# Eukaryotic translation initiation factor 4 gamma 3 isoform X8 (eif4g3b) in Danio rerio

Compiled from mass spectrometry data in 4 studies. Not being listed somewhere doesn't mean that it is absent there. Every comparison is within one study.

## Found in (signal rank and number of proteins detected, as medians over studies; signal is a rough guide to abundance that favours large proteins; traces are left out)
PAC2 cells — no. 1200 of 6400 (1 study)
ventricle — no. 2300 of 5000 (1 study)
atrium — no. 2600 of 5300 (1 study)
larval trunk — no. 2900 of 5700 (1 study)
embryo — no. 3800 of 7700 (1 study)